## A0A287UF89, Glutathione peroxidase, Hordeum vulgare

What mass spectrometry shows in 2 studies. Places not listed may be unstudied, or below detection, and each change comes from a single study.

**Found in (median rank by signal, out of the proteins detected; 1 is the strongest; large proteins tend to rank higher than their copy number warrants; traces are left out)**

- root — #220 of 1900 (1 study)
- shoot — #370 of 1800 (1 study)
- root tip — #1700 of 3900 (1 study)